# Arabidopsis thaliana GPN3 GPN-loop GTPase 3 [Q8W4C1]

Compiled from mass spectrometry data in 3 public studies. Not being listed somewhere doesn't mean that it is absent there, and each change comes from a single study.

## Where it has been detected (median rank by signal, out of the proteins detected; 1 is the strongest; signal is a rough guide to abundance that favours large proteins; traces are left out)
mature pollen | rank 760 of 3700 (1 study)
seed | rank 3800 of 7800 (1 study)

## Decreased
seeds of Arabidopsis thaliana accession Cvi-0 | imbibed (48 h) vs after-ripened seeds, monosomal fraction | 3.6x (n=3)